## SSBP1 Uncharacterized protein, Gallus gallus

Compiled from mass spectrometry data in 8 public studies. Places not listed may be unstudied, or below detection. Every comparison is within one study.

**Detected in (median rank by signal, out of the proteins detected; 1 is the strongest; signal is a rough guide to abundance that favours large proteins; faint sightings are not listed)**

  chondrogenic micromass culture [#910 of 5900 (1 study)]
  DT40 cells [#850 of 5100 (2 studies, 590 to 1100)]
  breast muscle [#750 of 1300 (1 study)]
  bursa of Fabricius (Gallus gallus with Reticuloendotheliosis virus) [#1600 of 5600 (1 study)]
  midbrain [#1900 of 5800 (1 study)]
  brain [#2500 of 6300 (1 study)]

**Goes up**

  chondrogenic micromass cultures from chicken embryonic limb bud chondroprogenitor cells | day 15 vs day 1 of chondrogenic culture | 2.1x (n=3)

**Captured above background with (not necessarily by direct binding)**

  pull-downs of centriolar satellites from sucrose gradient fractions of chicken STIL knockout DT40 cells expressing PCM1-GFP | anti-GFP pull-down of PCM1-GFP vs IgG control pull-down, in STIL knockout cells | 21x (n=4)

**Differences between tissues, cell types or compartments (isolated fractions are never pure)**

  Gallus gallus embryo cells | migrasomes (trypsin) vs cell body | 2.1x higher (n=2)